Human plasma lipids 4 hours after versus before a borage-oil (gamma-linolenic acid) meal

Healthy adults ate a meal made with borage oil, which is unusually rich in the omega-6 fatty acid gamma-linolenic acid (18:3n-6). Plasma taken 4 hours later was compared with fasting plasma. Dietary triacylglycerols reach the bloodstream in chylomicrons in the hours after a meal.

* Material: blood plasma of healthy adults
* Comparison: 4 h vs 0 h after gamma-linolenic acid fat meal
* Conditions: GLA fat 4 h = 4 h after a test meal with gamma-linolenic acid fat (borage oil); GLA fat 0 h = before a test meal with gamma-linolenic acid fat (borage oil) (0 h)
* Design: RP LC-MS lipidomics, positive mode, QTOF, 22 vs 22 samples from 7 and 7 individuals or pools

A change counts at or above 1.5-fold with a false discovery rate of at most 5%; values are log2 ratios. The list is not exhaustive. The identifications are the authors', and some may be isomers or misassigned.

Of 244 compounds compared, 51 were higher and none lower in “GLA fat 4 h” than in “GLA fat 0 h”.

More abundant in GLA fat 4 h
* TG 54:9: +5.8, 22/22 agree
* TG 54:8: +5.4, 22/22 agree
* TG 48:5: +4.9, 22/22 agree
* TG 42:2: +4.6, 22/22 agree
* TG 48:6: +4.4, 22/22 agree
* TG 60:4: +4.2, 22/22 agree
* TG 58:4: +4.0, 22/22 agree
* TG 48:4: +4.0, 22/22 agree
* TG 42:3: +3.8, 22/22 agree
* TG 60:5: +3.8, 22/22 agree
* TG 60:6: +3.5, 22/22 agree
* TG 54:7: +3.4, 22/22 agree
* TG 58:3: +3.3, 22/22 agree
* TG 60:3: +3.3, 22/22 agree
* TG 44:2: +3.2, 22/22 agree
* TG 46:2: +3.2, 22/22 agree
* TG 46:3: +3.2, 22/22 agree
* TG 50:6: +3.1, 22/22 agree
* TG 52:6: +3.1, 22/22 agree
* TG 58:5: +3.0, 22/22 agree
* TG 62:4: +3.0, 22/22 agree
* TG 48:3: +2.7, 22/22 agree
* TG 58:2: +2.7, 22/22 agree
* TG 50:5: +2.7, 22/22 agree
* TG 46:4: +2.6, 22/22 agree
* TG 46:5: +2.5, 22/22 agree
* TG 42:1: +2.5, 22/22 agree
* TG 56:2: +2.3, 22/22 agree
* TG 56:10: +2.3, 22/22 agree
* TG 58:1: +2.3, 22/22 agree
* TG 52:5: +2.3, 22/22 agree
* TG 62:3: +2.3, 21/22 agree
* TG 54:6: +2.2, 22/22 agree
* TG 46:1: +2.1, 21/22 agree
* TG 44:1: +2.1, 21/22 agree
* TG 56:3: +2.0, 21/22 agree
* TG 56:9: +2.0, 22/22 agree
* TG 64:4: +2.0, 22/22 agree
* TG 56:4: +1.8, 21/22 agree
* TG 60:2: +1.8, 22/22 agree
* TG 56:1: +1.7, 21/22 agree
* LPC 18:3: +1.7, 22/22 agree
* TG 59:3: +1.6, 20/22 agree
* TG 44:0: +1.5, 20/22 agree
* TG 58:6: +1.3, 21/22 agree
* TG 40:1: +1.2, 21/22 agree
* TG 42:0: +1.0, 21/22 agree
* TG 40:0: +0.9, 22/22 agree
* DG 36:5: +0.8, 20/22 agree
* PC 34:3: +0.7, 22/22 agree
* LPE 18:2: +0.7, 22/22 agree

The two strongest increases are in the very unsaturated TG 54:9 and TG 54:8, consistent with triacylglycerols carrying several 18:3 chains from the oil. All 51 changes are increases. The 22 samples per group come from 7 people sampled on repeated test days.